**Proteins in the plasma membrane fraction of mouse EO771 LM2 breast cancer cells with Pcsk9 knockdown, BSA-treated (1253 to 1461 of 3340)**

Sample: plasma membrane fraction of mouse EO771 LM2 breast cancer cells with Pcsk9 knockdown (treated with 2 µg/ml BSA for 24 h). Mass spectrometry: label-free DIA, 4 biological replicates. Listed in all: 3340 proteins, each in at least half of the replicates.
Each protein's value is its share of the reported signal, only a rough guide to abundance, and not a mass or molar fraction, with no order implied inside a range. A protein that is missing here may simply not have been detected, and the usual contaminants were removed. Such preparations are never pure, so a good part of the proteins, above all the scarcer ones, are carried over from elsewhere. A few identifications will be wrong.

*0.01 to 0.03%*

  Aacs
  Abcb1b
  Abcf1
  Abcf2
  Abraxas2
  Acat1
  Adam9
  Adh5
  Adpgk
  Aldh3a2
  Aldh9a1
  Ap3b1
  Apobr
  Banf1
  C1qbp
  Carm1
  Cd40
  Cdv3
  Chmp1b1
  Cisd3
  Cnp
  Cope
  Cops6
  Cpne1
  Cpsf3
  Csnk1d
  Csnk1g1
  Cst3
  Ctsl
  Dad1
  Dbnl
  Dcun1d3
  Dnajb1
  Dnajc7
  Dph5
  Dvl2
  Dync1i2
  Dync1li2
  Ehbp1l1
  Ehd2
  Eif3g
  Eif3k
  Eif3m
  Eif5b
  Elavl1
  Exosc5
  Fam114a2
  Farsb
  Fubp1
  Gipc1
  Got1
  Gpnmb
  Gtf2i
  H1-2
  H1-4
  Hdac2
  Hdlbp
  Hectd1
  Herc4
  Hgh1
  Hk1
  Hmgb2
  Hnrnpl
  Hspa12b
  Hycc1
  Igf2bp2
  Il17ra
  Itgb3
  Jpt2
  Kif2a
  Kpna4
  Lamc1
  Lig3
  Lims1
  Litaf
  Lmf2
  Lpp
  Lrrc40
  Lrrfip2
  Lss
  Magoh/Magohb
  Man2a1
  Map2k1
  Map2k3
  Map4
  Map7d1
  Mapk3
  Mars1
  Memo1
  Mlkl
  Mob1b/Mob1a
  Mpp7
  Mrpl12
  Nampt
  Nasp
  Ncapd2
  Ncapg
  Nck1
  Nectin3
  Nme1
  Nmt1
  Nmt2
  Nop56
  Notch1
  Nsun2
  Ntmt1
  Nudt5
  P2rx7
  Pabpn1
  Parvb
  Pdap1
  Pgp
  Pkp2
  Pla2g4a
  Pnkp
  Ppp2r1b
  Prdx4
  Preb
  Prkaa1
  Prkar1a
  Psmd8
  Psmd9
  Psmf1
  Ptpa
  Qars1
  Rab4b
  Rai14
  Ranbp2
  Rbm39
  Rcn1
  Rhod
  Rock2
  Rpa3
  Rpap3
  RTRAF
  Sars1
  Sec61a1
  Sec61g
  Sf3b3
  Sh3bgrl
  Sh3gl1
  Sh3glb1
  Sigirr
  Sipa1
  Sipa1l3
  Slc14a1
  Slc35f6
  Smad2
  Snrpf
  Snrpg
  Snx6
  Spns1
  Stam2
  Steap1
  Stk3
  Stk39
  Suclg1
  Tbcb
  Tbcd
  Timm44
  Timm8a1
  Tmco1
  Tmed5
  Tmem106b
  Tmem30a
  Tmem37
  Tmpo
  Tnpo2
  Tnpo3
  Tollip
  Tomm22
  Tspan14
  Tspan3
  Ttyh2
  Txndc17
  Ube2o
  Ubqln1
  Uso1
  Vamp5
  Wars1
  Zyx

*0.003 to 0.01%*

  Acap1
  Atp5pb
  Bmpr2
  Cdk2
  Cmtm3
  Ctsd
  Eif3h
  Emc4
  F2r
  Gaa
  Itpr3
  Lrp10
  Mfap3
  Myef2
  Myo1e
  Nedd8
  Nrdc
  Plpp1
  Prpsap2
  Psmd11
  Rbm8a
  Slc30a4
  Snrpb2
  Snx17
  Spcs3
  Srsf2
  Vamp4
  Ykt6